**Oryza sativa Os07g0582400 Os07g0582400 protein [Q6ZFM7]**

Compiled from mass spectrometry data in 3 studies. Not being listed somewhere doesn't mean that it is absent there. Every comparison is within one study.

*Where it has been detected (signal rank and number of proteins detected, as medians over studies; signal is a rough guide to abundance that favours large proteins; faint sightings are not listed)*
leaf | rank 4100 of 8200 (2 studies, 3500 to 4700)

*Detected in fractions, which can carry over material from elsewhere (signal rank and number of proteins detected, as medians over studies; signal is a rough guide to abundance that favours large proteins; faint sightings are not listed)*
etiolated seedling, plasma membrane | rank 180 of 1500 (1 study)
leaf, plasma membrane | rank 420 of 2000 (1 study)